Title: YMR114C Abasic site processing protein YMR114C in Saccharomyces cerevisiae [Q04471]

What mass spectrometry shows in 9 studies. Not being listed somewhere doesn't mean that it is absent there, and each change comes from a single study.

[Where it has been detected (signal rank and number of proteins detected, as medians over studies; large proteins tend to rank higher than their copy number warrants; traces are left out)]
- cultured cells; no. 2100 of 4000 (6 studies, 920 to 2800)

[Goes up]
- 2 h glycerol at 37°C vs glucose, wild type, in Saccharomyces cerevisiae BY4741 cells: 2.3x (n=4)

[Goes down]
- glycerol-evolved clones vs parental strain, grown in the glycerol evolution medium, in diploid wine yeast Saccharomyces cerevisiae cultures grown in the glycerol evolution medium (glycerol, phenylalanine, threonine): 2.2x (n=3)
- 2 h recovery vs YPE growth, wild type, in Saccharomyces cerevisiae cells: 1.6x (n=3)

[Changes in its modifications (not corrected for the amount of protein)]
- S338 phosphorylation (Q04471): nocodazole mitotic arrest (90 min) vs early S-phase (30 min) after release from G1, in W303 Saccharomyces cerevisiae cells synchronized in G1 with alpha factor and released: 1.5x higher (n=3)